Title: Proteins in seminal plasma extracellular vesicles from Yorkshire boars with high sperm motility [1-446 of 1787]

Extracellular vesicles were isolated by differential ultracentrifugation and filtration from the seminal plasma of adult Yorkshire boars selected for extremely high sperm motility, then lysed, digested and analysed by label-free LC-MS. Seminal plasma vesicles are released by the epididymis and accessory sex glands and can deliver proteins to sperm. This material serves as the high-motility reference in a study looking for vesicle proteins linked to sperm motility.

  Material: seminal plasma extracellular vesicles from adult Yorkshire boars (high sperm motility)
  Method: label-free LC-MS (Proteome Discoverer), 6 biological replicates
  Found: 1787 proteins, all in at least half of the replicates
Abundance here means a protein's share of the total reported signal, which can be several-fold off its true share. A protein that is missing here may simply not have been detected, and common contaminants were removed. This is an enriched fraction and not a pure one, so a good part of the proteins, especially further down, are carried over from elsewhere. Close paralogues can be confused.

  PSP-I Major seminal plasma glycoprotein PSP-I — 270000 ppm
  P35496 Major seminal plasma glycoprotein PSP-II — 92000 ppm
  AWN Spermadhesin AWN — 59000 ppm
  Q9TRP2 LOW MR zona pellucida binding protein — 50000 ppm
  ACTB Actin, cytoplasmic 1 — 45000 ppm
  FN1 Fibronectin 1 — 40000 ppm
  Q9TRP3 LOW MR zona pellucida binding protein — 35000 ppm
  BASP1 Uncharacterized protein — 24000 ppm
  EZR Ezrin — 21000 ppm
  AQN-3 Seminal plasma sperm motility inhibitor — 17000 ppm
  GGT1 Glutathione hydrolase 1 proenzyme — 14000 ppm
  BSG — 10000 ppm
  AQN-1 Spermadhesin AQN-1 — 9800 ppm
  CFL1 Cofilin-1 — 9700 ppm
  P26461 Sperm-associated acrosin inhibitor — 9200 ppm
  MME Neprilysin — 9200 ppm
  BAIAP2 BAI1 associated protein 2 — 8700 ppm
  EPS8 Epidermal growth factor receptor pathway substrate 8 — 7600 ppm
  P80964 Seminal plasma protein pB1 — 6900 ppm
  ENPP3 Uncharacterized protein — 6400 ppm
  PLS3 Plastin 3 — 6100 ppm
  SMCT1 Monocarboxylic acid transporter 1 — 5700 ppm
  HEXB Beta-hexosaminidase — 5500 ppm
  LTF Lactotransferrin — 4500 ppm
  PROM2 Prominin 2 — 4300 ppm
  GAPDH Glyceraldehyde-3-phosphate dehydrogenase — 4100 ppm
  SLC9A3R1 Na(+)/H(+) exchange regulatory cofactor NHE-RF — 4100 ppm
  YWHAZ Tyrosine 3-monooxygenase/tryptophan 5-monooxygenase activation protein zeta — 3800 ppm
  FCGBP Uncharacterized protein — 3700 ppm
  GNB1 G protein subunit beta 1 — 3700 ppm
  PPIA Peptidyl-prolyl cis-trans isomerase A — 3400 ppm
  GPRC5C G protein-coupled receptor class C group 5 member C — 3400 ppm
  ALPL Alkaline phosphatase — 3300 ppm
  ACSL4 Acyl-CoA synthetase long chain family member 4 — 3200 ppm
  NAALAD2 N-acetylated alpha-linked acidic dipeptidase 2 — 3000 ppm
  ENO1 Enolase 1 — 2900 ppm
  SLC26A3 Chloride anion exchanger — 2900 ppm
  STXBP2 Syntaxin-binding protein 2 — 2900 ppm
  ACE Angiotensin-converting enzyme — 2700 ppm
  ALDH1A1 Aldehyde dehydrogenase 1 family member A1 — 2400 ppm
  CYBRD1 Cytochrome b reductase 1 — 2200 ppm
  ALDOA Fructose-bisphosphate aldolase — 2100 ppm
  MYO1B Myosin IB — 2000 ppm
  PEBP1 Uncharacterized protein — 2000 ppm
  Q27HS3 Vascular smooth muscle alpha-actin — 2000 ppm
  MFGE8 Lactadherin — 1900 ppm
  UBC Polyubiquitin-C — 1800 ppm
  ATP13A4 Cation-transporting ATPase — 1700 ppm
  PKM Pyruvate kinase — 1700 ppm
  PRDX1 Uncharacterized protein — 1700 ppm
  ALB Serum albumin — 1500 ppm
  TPI1 Triosephosphate isomerase — 1500 ppm
  CRISP1 Cysteine rich secretory protein 1 — 1400 ppm
  PACSIN3 Protein kinase C and casein kinase substrate in neurons 3 — 1400 ppm
  CDC42 Cell division control protein 42 homolog — 1300 ppm
  RAC1 Rac family small GTPase 1 — 1300 ppm
  EDIL3 EGF like repeats and discoidin domains 3 — 1300 ppm
  PDCD6IP Uncharacterized protein — 1300 ppm
  CALM2 Calmodulin 2 — 1200 ppm
  GNAI2 G protein subunit alpha i2 — 1200 ppm
  TPM3 Tropomyosin 3 — 1200 ppm
  IST1 IST1-like protein — 1200 ppm
  GDI2 Rab GDP dissociation inhibitor — 1200 ppm
  ATOX1 Uncharacterized protein — 1100 ppm
  CLIC1 Chloride intracellular channel protein — 1100 ppm
  RAP1B RAP1B, member of RAS oncogene family — 1100 ppm
  GLIPR2 GLI pathogenesis related 2 — 1100 ppm
  STX3 Syntaxin 3 — 1100 ppm
  LDHA L-lactate dehydrogenase — 1100 ppm
  MIF Macrophage migration inhibitory factor — 1000 ppm
  ALDH9A1 4-trimethylaminobutyraldehyde dehydrogenase — 990 ppm
  wga16 Heparin-binding protein WGA16 — 990 ppm
  ANXA11 Annexin — 950 ppm
  ADAM7 ADAM metallopeptidase domain 7 — 930 ppm
  HSPA8 Uncharacterized protein — 920 ppm
  YWHAE Uncharacterized protein — 890 ppm
  MSMB Beta-microseminoprotein — 870 ppm
  GIPC2 GIPC PDZ domain containing family member 2 — 840 ppm
  RDX Radixin — 840 ppm
  GLRX Glutaredoxin-1 — 830 ppm
  PGK1 Phosphoglycerate kinase — 820 ppm
  A0A287AJR1 Uncharacterized protein — 820 ppm
  LDHB L-lactate dehydrogenase B chain — 820 ppm
  GNG12 Guanine nucleotide-binding protein subunit gamma — 810 ppm
  MAN2B2 Alpha-mannosidase — 800 ppm
  SOD1 Superoxide dismutase [Cu-Zn] — 790 ppm
  GSTP1 Glutathione S-transferase pi 1 — 790 ppm
  PHGDH D-3-phosphoglycerate dehydrogenase — 780 ppm
  SLC44A2 Choline transporter-like protein 2 — 780 ppm
  LMNA Prelamin-A/C — 780 ppm
  SLC5A1 Sodium/glucose cotransporter 1 — 780 ppm
  B3GNT3 Hexosyltransferase — 770 ppm
  CTSB Cathepsin B — 760 ppm
  TF Serotransferrin — 740 ppm
  VAT1 Vesicle amine transport 1 — 720 ppm
  A0A286ZP65 Uncharacterized protein — 720 ppm
  GNAS GNAS complex locus — 700 ppm
  MYO1D Myosin ID — 690 ppm
  CFH Uncharacterized protein — 690 ppm
  YWHAQ Tyrosine 3-monooxygenase/tryptophan 5-monooxygenase activation protein theta — 660 ppm
  GP2 Glycoprotein 2 — 650 ppm
  ACTA1 Actin, alpha skeletal muscle — 640 ppm
  RHOA Ras homolog family member A — 620 ppm
  SLC3A1 Solute carrier family 3 member 1 — 620 ppm
  CLU Clusterin — 610 ppm
  GNAQ Guanine nucleotide-binding protein — 610 ppm
  CTSL Procathepsin L — 600 ppm
  MUC1 Uncharacterized protein — 590 ppm
  PARK7 DJ-1 protein — 580 ppm
  EEF1A Elongation factor 1-alpha — 560 ppm
  HRAS HRas proto-oncogene, GTPase — 560 ppm
  SDCBP Syndecan binding protein — 560 ppm
  TSTD1 Thiosulfate sulfurtransferase like domain containing 1 — 550 ppm
  RNPEP Arginyl aminopeptidase — 540 ppm
  ANG Angiogenin — 540 ppm
  ANXA2 Annexin A2 — 530 ppm
  DPP4 Dipeptidyl peptidase 4 — 530 ppm
  GNB4 G protein subunit beta 4 — 520 ppm
  SNAP23 Synaptosomal-associated protein — 520 ppm
  HINT1 Histidine triad nucleotide binding protein 1 — 510 ppm
  AKR1B1 Aldo-keto reductase family 1 member B1 — 510 ppm
  ADGRF1 Adhesion G protein-coupled receptor F1 — 510 ppm
  PDZK1 PDZ domain containing 1 — 500 ppm
  SH3BGRL3 SH3 domain-binding glutamic acid-rich-like protein — 490 ppm
  NPC2 NPC intracellular cholesterol transporter 2 — 490 ppm
  DIP2B Disco interacting protein 2 homolog B — 480 ppm
  CPNE3 Copine 3 — 470 ppm
  ADAM28 ADAM metallopeptidase domain 28 — 470 ppm
  GNA11 Guanine nucleotide-binding protein subunit alpha-11 — 460 ppm
  IGHA IgA heavy chian constant region — 460 ppm
  HSPA1A Heat shock 70kDa protein 1A — 460 ppm
  MAN2B1 Alpha-mannosidase — 450 ppm
  TIMP-2 TIMP metallopeptidase inhibitor 2 — 450 ppm
  EPPIN Epididymal peptidase inhibitor — 450 ppm
  C3 Complement C3 — 440 ppm
  PIGR Polymeric immunoglobulin receptor — 440 ppm
  PROCR Protein C receptor — 440 ppm
  ANXA5 Annexin — 440 ppm
  EHD4 EH domain containing 4 — 440 ppm
  HPRT1 Hypoxanthine-guanine phosphoribosyltransferase — 430 ppm
  ARF3 Uncharacterized protein — 430 ppm
  STOM_tv1 Erythrocyte band 7 integral membrane protein isoform a — 430 ppm
  GSN Gelsolin — 430 ppm
  PDCD6 Programmed cell death 6 — 420 ppm
  PRDX5 Uncharacterized protein — 420 ppm
  EPS8L2 EPS8 like 2 — 410 ppm
  MYO1C Myosin IC — 410 ppm
  IQGAP1 IQ motif containing GTPase activating protein 1 — 410 ppm
  PRDX6 Peroxiredoxin-6 — 410 ppm
  PGAM1 Phosphoglycerate mutase — 400 ppm
  STEAP4 STEAP family member 4 — 400 ppm
  SLC46A2 Solute carrier family 46 member 2 — 390 ppm
  ELSPBP1 Epididymal sperm-binding protein 1 — 390 ppm
  TAGLN2 Transgelin — 390 ppm
  GMDS GDP-mannose 4,6-dehydratase — 380 ppm
  PSMA5 Proteasome subunit alpha type — 380 ppm
  TMPRSS2 Transmembrane protease, serine 2 — 380 ppm
  MDH1 Malate dehydrogenase, cytoplasmic — 380 ppm
  MSN Moesin — 380 ppm
  LCN5 Lipocalin/cytosolic fatty-acid binding domain-containing protein — 370 ppm
  RAP1A RAP1A, member of RAS oncogene family — 370 ppm
  L7X1L8 Cell division cycle 42 — 370 ppm, seen in 4 of 6
  RAB11B Uncharacterized protein — 370 ppm
  PPIB Peptidyl-prolyl cis-trans isomerase — 370 ppm
  LCP1 Lymphocyte cytosolic protein 1 — 370 ppm
  AKR1A1 Aldo-keto reductase family 1 member A1 — 360 ppm
  RAB10 Uncharacterized protein — 350 ppm
  LYN Tyrosine-protein kinase — 350 ppm
  CHMP1A Uncharacterized protein — 350 ppm
  GNB2 G protein subunit beta 2 — 350 ppm
  PKDREJ Polycystin family receptor for egg jelly — 340 ppm
  PDZK1IP1 PDZK1-interacting protein 1 — 340 ppm
  PRDX4 Peroxiredoxin 4 — 340 ppm
  P24020 Carbohydrate-binding protein AQN-3 — 330 ppm, seen in 5 of 6
  APN Aminopeptidase — 330 ppm
  GSTM3 Glutathione S-transferase — 330 ppm
  ENPEP Glutamyl aminopeptidase — 330 ppm
  AK1 Adenylate kinase isoenzyme 1 — 330 ppm
  RNASE10 Inactive ribonuclease-like protein 10 — 330 ppm
  CAPN5 Calpain 5 — 310 ppm
  CIB1 Calcium and integrin binding 1 — 310 ppm
  CKB Creatine kinase B-type — 310 ppm
  DBI Acyl-CoA-binding protein — 310 ppm
  PLCB1 1-phosphatidylinositol 4,5-bisphosphate phosphodiesterase — 310 ppm
  MAT1A S-adenosylmethionine synthase — 300 ppm
  ANXA6 Annexin — 300 ppm
  TMC5 Transmembrane channel-like protein — 300 ppm
  TTYH3 Protein tweety homolog — 300 ppm
  SRI Sorcin — 290 ppm
  GNAI3 G protein subunit alpha i3 — 290 ppm
  TUBA1B Tubulin alpha-1B chain — 290 ppm
  KRAS KRAS proto-oncogene, GTPase — 290 ppm
  AHCYL1 Adenosylhomocysteinase — 290 ppm
  WFDC10AL WAP four-disulfide core domain protein 10A — 290 ppm
  MUC4 Mucin 4 transcript variant 4 — 280 ppm
  ANXA4 Annexin A4 — 280 ppm
  RHCG Ammonium transporter Rh type C — 280 ppm
  CAPS Calcyphosine — 280 ppm
  CHMP5 Uncharacterized protein — 270 ppm
  A0A287BCM4 Uncharacterized protein — 270 ppm
  A5HJZ3 ADAM3b — 270 ppm
  SORT1 Sortilin — 260 ppm
  HK1 Uncharacterized protein — 260 ppm
  CP Ceruloplasmin — 260 ppm
  SLC2A3 Solute carrier family 2, facilitated glucose transporter member 3 — 260 ppm
  A0A287A4B9 Uncharacterized protein — 260 ppm
  RNASE4 Ribonuclease 4 — 260 ppm
  RALA RAS like proto-oncogene A — 260 ppm
  LYPD4 LY6/PLAUR domain containing 4 — 250 ppm
  PN-1 Nexin-1 — 250 ppm
  TBC1D10B Uncharacterized protein — 250 ppm
  ACO1 Aconitase 1 — 250 ppm
  XDH Xanthine dehydrogenase — 250 ppm
  GPI Glucose-6-phosphate isomerase — 250 ppm
  DEFB129 Prepro-beta-defensin 129 protein — 250 ppm
  CBR3 Carbonyl reductase 3 — 250 ppm
  NUCB1 Nucleobindin 1 — 240 ppm
  PDLIM1 PDZ and LIM domain protein 1 — 240 ppm
  RRAS RAS related — 240 ppm
  LOC100510917 Uncharacterized protein — 240 ppm
  PACSIN2 Protein kinase C and casein kinase substrate in neurons 2 — 230 ppm
  PGK2 Phosphoglycerate kinase — 230 ppm
  RHOG Rho-related GTP-binding protein RhoG — 230 ppm
  MTHFD1 Methylenetetrahydrofolate dehydrogenase (NADP+ dependent) 1 — 230 ppm
  GFPT1 Glutamine--fructose-6-phosphate transaminase 1 — 230 ppm
  LOC100525589 Uncharacterized protein — 230 ppm
  PLCB3 1-phosphatidylinositol 4,5-bisphosphate phosphodiesterase — 230 ppm
  CMPK1 UMP-CMP kinase — 230 ppm
  A0A286ZWN6 Uncharacterized protein — 220 ppm
  FRK Tyrosine-protein kinase — 220 ppm
  CRYBB2 Crystallin beta B2 — 220 ppm
  RAB18 RAB18, member RAS oncogene family — 220 ppm
  ADA Adenosine deaminase — 220 ppm
  TPPP2 Tubulin polymerization promoting protein family member 2 — 220 ppm
  GulDH L-gulonate 3-dehydrogenase — 220 ppm
  CDH1 Uncharacterized protein — 210 ppm
  A0A287BM70 Uncharacterized protein — 210 ppm
  RAB7A RAB7A, member RAS oncogene family — 210 ppm
  FTNB Fertilin beta — 210 ppm
  STX7 Syntaxin 7 — 210 ppm
  PFN2 Profilin — 210 ppm
  SLC31A1 High affinity copper uptake protein 1 — 210 ppm
  IGHG IgG heavy chain — 210 ppm
  RAB14 Ras-related protein Rab-14 — 210 ppm
  HSP90AA1 Heat shock protein HSP 90-alpha — 210 ppm
  YWHAB Uncharacterized protein — 210 ppm
  S100A6 Protein S100 — 210 ppm
  NIT2 Nitrilase family member 2 — 210 ppm
  G6PD Glucose-6-phosphate 1-dehydrogenase — 210 ppm
  A0A287AE08 Disintegrin and metalloproteinase domain-containing protein 9 — 200 ppm
  EHD1 EH domain containing 1 — 200 ppm
  A0A287BJG7 Uncharacterized protein — 200 ppm
  PPA1 Pyrophosphatase (inorganic) 1 — 200 ppm
  EGF Pro-epidermal growth factor — 200 ppm
  B2M Beta-2-microglobulin — 200 ppm
  EEF2 Eukaryotic translation elongation factor 2 — 200 ppm
  TPM1 Tropomyosin alpha-1 chain — 200 ppm
  PRDX2 Peroxiredoxin-2 — 200 ppm
  PKD2L2 Polycystin 2 like 2, transient receptor potential cation channel — 190 ppm
  Q29057 Glutathione S-transferase — 190 ppm
  ADAM5 Disintegrin and metalloprotease domain-containing protein 5 — 190 ppm
  ARHGDIA Rho GDP dissociation inhibitor alpha — 190 ppm
  ANXA1 Annexin — 190 ppm
  ADAM3A ADAM metallopeptidase domain 3A (cyritestin 1) — 190 ppm
  IL1RAP Interleukin 1 receptor accessory protein — 190 ppm
  ARRDC1 Arrestin domain-containing 1 — 190 ppm
  FAM3C Family with sequence similarity 3 member C — 190 ppm
  CYFIP1 Cytoplasmic FMR1-interacting protein — 190 ppm
  LAP3 Cytosol aminopeptidase — 190 ppm
  CAT Catalase — 180 ppm
  CLIC3 Chloride intracellular channel 3 — 180 ppm
  SYPL1 Uncharacterized protein — 180 ppm
  SRC Tyrosine-protein kinase — 180 ppm
  atp1a1 Sodium/potassium-transporting ATPase subunit alpha — 180 ppm
  TMC4 Transmembrane channel-like protein — 180 ppm
  PGM2 Phosphoglucomutase 2 — 180 ppm
  VCL Vinculin — 180 ppm
  IMPA1 Inositol-1-monophosphatase — 180 ppm
  CHMP4B Charged multivesicular body protein 4B — 180 ppm
  UNC93A Unc-93 homolog A — 170 ppm, seen in 4 of 6
  CD47 Leukocyte surface antigen CD47 — 170 ppm
  AIDA Axin interactor, dorsalization associated — 170 ppm
  PFN1 Profilin — 170 ppm
  PLS1 Plastin 1 — 170 ppm
  LOC110258364 LIM zinc-binding domain-containing protein — 170 ppm
  EPCAM Epithelial cell adhesion molecule — 170 ppm
  MUC5B Uncharacterized protein — 170 ppm
  MYL6 Myosin light polypeptide 6 — 170 ppm
  PRSS8 Serine protease 8 — 160 ppm
  MUC15 Mucin 15, cell surface associated — 160 ppm
  YES1 Tyrosine-protein kinase — 160 ppm
  ANXA7 Annexin — 160 ppm
  WDR1 WD repeat domain 1 — 160 ppm
  LOC100156107 Beta/gamma crystallin 'Greek key' domain-containing protein — 160 ppm
  LOC692190 Beta-defensin — 160 ppm
  ARHGAP18 Rho GTPase activating protein 18 — 160 ppm
  RHOC Ras homolog family member C — 160 ppm
  GDI1 Rab GDP dissociation inhibitor — 160 ppm
  STK24 Serine/threonine kinase 24 — 150 ppm
  CTBS Chitobiase — 150 ppm
  DOP1B DOP1 leucine zipper like protein B — 150 ppm
  ESD S-formylglutathione hydrolase — 150 ppm
  PGAM2 Phosphoglycerate mutase — 150 ppm
  EMB Embigin — 150 ppm
  GNA13 G protein subunit alpha 13 — 150 ppm
  PSEN1 Presenilin — 150 ppm
  JCHAIN Joining chain of multimeric IgA and IgM — 150 ppm
  MPP5 Membrane palmitoylated protein 5 — 150 ppm
  CLIC4 Chloride intracellular channel protein — 140 ppm
  CTH Cystathionine gamma-lyase — 140 ppm
  MPO Myeloperoxidase — 140 ppm
  SOD3 Superoxide dismutase — 140 ppm
  TAOK1 TAO kinase 1 — 140 ppm
  TUBB4B Tubulin beta chain — 140 ppm
  SLC2A5 Solute carrier family 2, facilitated glucose transporter member 5 — 140 ppm
  LOC100153094 Glutathione S-transferase theta-1 — 140 ppm
  BAIAP2L1 BAI1 associated protein 2 like 1 — 140 ppm
  CD2AP CD2-associated protein — 140 ppm
  CD63 Tetraspanin — 140 ppm
  RNH1 Ribonuclease inhibitor — 140 ppm
  SCIN Adseverin — 140 ppm
  UBA1 Ubiquitin like modifier activating enzyme 1 — 140 ppm
  LOC110261265 NTR domain-containing protein — 140 ppm
  PTPRJ Protein tyrosine phosphatase, receptor type J — 140 ppm
  GPD1L Glycerol-3-phosphate dehydrogenase — 140 ppm
  GNA14 G protein subunit alpha 14 — 140 ppm
  CNP 2',3'-cyclic-nucleotide 3'-phosphodiesterase — 140 ppm
  VPS4B Vacuolar protein sorting 4 homolog B — 140 ppm
  FAM129B Family with sequence similarity 129 member B — 140 ppm
  GPX5 Epididymal secretory glutathione peroxidase — 130 ppm
  RAB1A Ras-related protein Rab-1A — 130 ppm
  SCARB1 Scavenger receptor class B member 1 — 130 ppm
  I3L8L8 Uncharacterized protein — 130 ppm
  VPS28 Vacuolar protein sorting-associated protein 28 homolog — 130 ppm
  LOC110260348 Uncharacterized protein — 130 ppm
  KRT18 Keratin 18 — 130 ppm
  NME2 Nucleoside diphosphate kinase B — 130 ppm
  ITM2B Integral membrane protein 2B — 130 ppm
  TKFC Triokinase/FMN cyclase — 130 ppm
  A0A287AHB7 Uncharacterized protein — 130 ppm
  MAN2C1 Mannosidase alpha class 2C member 1 — 130 ppm
  RAB5B RAB5B, member RAS oncogene family — 130 ppm
  HEXA Beta-hexosaminidase — 120 ppm
  CAPG Capping actin protein, gelsolin like — 120 ppm
  SDCBP2 Syndecan binding protein 2 — 120 ppm
  TOM1 Target of myb1 membrane trafficking protein — 120 ppm
  PLSCR1 Phospholipid scramblase — 120 ppm
  ITIH4 Inter-alpha-trypsin inhibitor heavy chain H4 — 120 ppm
  GRN Granulin — 120 ppm
  MARCKSL1 MARCKS like 1 — 120 ppm
  B5APU7 Arp2/3 complex 34 kDa subunit — 120 ppm
  ENPP1 Ectonucleotide pyrophosphatase/phosphodiesterase 1 — 120 ppm
  ANO6 Anoctamin — 120 ppm
  ZAN Zonadhesin — 120 ppm
  NPEPPS Aminopeptidase — 120 ppm
  GSTO1 Glutathione S-transferase omega-1 — 120 ppm
  ABCB5 ATP binding cassette subfamily B member 5 — 120 ppm
  PPEF1 Serine/threonine-protein phosphatase with EF-hands — 120 ppm
  CD59 CD59 glycoprotein — 110 ppm
  PEF1 Penta-EF-hand domain containing 1 — 110 ppm
  ATP8B3 Phospholipid-transporting ATPase — 110 ppm
  LGMN Legumain — 110 ppm
  ACTBL2 Actin, beta like 2 — 110 ppm
  LOC110255686 Patched domain containing 3 (gene/pseudogene) — 110 ppm
  MROH2B Maestro heat like repeat family member 2B — 110 ppm
  CRYGS Crystallin gamma S — 110 ppm
  GLRX3 Glutaredoxin 3 — 110 ppm
  DSTN Destrin — 110 ppm
  EIF5A Eukaryotic translation initiation factor 5A — 110 ppm
  PATJ Uncharacterized protein — 110 ppm
  ATP8B1 Phospholipid-transporting ATPase — 110 ppm
  ARHGDIB Uncharacterized protein — 110 ppm
  PSMB5 Proteasome subunit beta — 110 ppm
  pebp4 Phosphatidylethanolamine-binding protein 4 — 110 ppm
  ABI1 Abl interactor 1 — 110 ppm
  TXN Thioredoxin — 110 ppm
  FKBP3 Peptidylprolyl isomerase — 110 ppm
  NAPA NSF attachment protein alpha — 100 ppm
  PHPT1 14 kDa phosphohistidine phosphatase — 100 ppm
  FHL1 Uncharacterized protein — 100 ppm
  ASRGL1 Asparaginase like 1 — 100 ppm
  CAB39 Calcium binding protein 39 — 100 ppm
  TMSB4X Thymosin beta — 100 ppm
  ACR Acrosin — 100 ppm
  A2M Alpha-2-macroglobulin — 100 ppm
  CYSTM1 Uncharacterized protein — 100 ppm
  GOT1 Aspartate aminotransferase, cytoplasmic — 100 ppm
  GALNT6 Polypeptide N-acetylgalactosaminyltransferase — 100 ppm
  CAPZB F-actin-capping protein subunit beta — 99 ppm
  SLC16A1 Solute carrier family 16 member 1 — 98 ppm
  LOC110255463 Uncharacterized protein — 98 ppm
  IQGAP2 IQ motif containing GTPase activating protein 2 — 98 ppm
  MATA2 S-adenosylmethionine synthase — 98 ppm
  LIN7C Protein lin-7 homolog — 98 ppm
  SLK STE20 like kinase — 98 ppm
  GPX4 Phospholipid hydroperoxide glutathione peroxidase — 98 ppm
  ATRN Attractin — 97 ppm
  DHDH Trans-1,2-dihydrobenzene-1,2-diol dehydrogenase — 97 ppm
  CTTN Cortactin — 96 ppm
  CHMP2B Charged multivesicular body protein 2B — 96 ppm
  ENOSF1 Enolase superfamily member 1 — 95 ppm
  CHMP3 Uncharacterized protein — 95 ppm
  TrxR1 Thioredoxin reductase — 95 ppm
  DEFB112 Beta-defensin — 95 ppm
  RIDA Reactive intermediate imine deaminase A homolog — 94 ppm
  RAB25 RAB25, member RAS oncogene family — 94 ppm
  VAMP3 Vesicle associated membrane protein 3 — 94 ppm
  RAB2A RAB2A, member RAS oncogene family — 93 ppm
  AZGP1 Uncharacterized protein — 93 ppm
  TMEM30A Cell cycle control protein — 92 ppm
  PLCL2 Phosphoinositide phospholipase C — 92 ppm
  IDH1 Isocitrate dehydrogenase — 92 ppm
  tkt Transketolase — 91 ppm
  DCXR Dicarbonyl and L-xylulose reductase — 91 ppm
  HSD17B14 Hydroxysteroid 17-beta dehydrogenase 14 — 91 ppm
  DMT1 Divalent metal ion transporter 1 — 90 ppm
  MYO6 Unconventional myosin-VI — 90 ppm
  MT2A Metallothionein-2A — 88 ppm, seen in 5 of 6
  SCAMP2 Secretory carrier-associated membrane protein — 88 ppm
  MUC20 Mucin 20 — 88 ppm
  GRB2 Growth factor receptor bound protein 2 — 88 ppm
  SLC7A3 Uncharacterized protein — 87 ppm
  C1orf21 Chromosome 1 open reading frame 21 — 87 ppm
  NUCB2 Uncharacterized protein — 85 ppm
  HAGH Hydroxyacylglutathione hydrolase — 85 ppm
  ALDH7A1 Aldehyde dehydrogenase 7 family member A1 — 85 ppm
  MARCKS Myristoylated alanine rich protein kinase C substrate — 84 ppm
  CRYAA Alpha-crystallin A chain — 84 ppm
  DNM2 Dynamin 2 — 84 ppm
  SLC44A4 Choline transporter-like protein 4 — 84 ppm
  PTP4A2 Protein tyrosine phosphatase type IVA, member 2 — 83 ppm
  CORO1B Coronin — 82 ppm
  TMBIM1 Transmembrane BAX inhibitor motif containing 1 — 82 ppm
  DAAM1 Dishevelled associated activator of morphogenesis 1 — 82 ppm
  G9JM01 Tumor susceptibility 101 protein — 82 ppm
  ADH5 S-(hydroxymethyl)glutathione dehydrogenase — 82 ppm
  FLOT1 Flotillin-1 — 81 ppm
  ILDR1 Immunoglobulin like domain containing receptor 1 — 81 ppm
  ARHGAP27 Rho GTPase activating protein 27 — 80 ppm
  CRYM Crystallin mu — 80 ppm
  PGD 6-phosphogluconate dehydrogenase, decarboxylating — 79 ppm
  AQP5 Aquaporin-5 — 79 ppm
  CHP1 Calcineurin like EF-hand protein 1 — 78 ppm
  SLC9A3 Sodium/hydrogen exchanger — 78 ppm
  CNDP2 Carnosine dipeptidase 2 — 78 ppm
  ACLY ATP-citrate synthase — 77 ppm

The spermadhesins PSP-I, PSP-II and AWN top the list, and AQN-3 and AQN-1 appear further down. They are the major proteins of pig seminal plasma and are known to bind sperm, and part of their signal may come from soluble protein that co-pellets with the vesicles. Below them sit membrane and vesicle-associated proteins such as ezrin, basigin, neprilysin, glutathione hydrolase 1, prominin 2, lactadherin and angiotensin-converting enzyme, which fits vesicles from the reproductive tract. Values are each protein's share of the total signal in a sample, not absolute amounts.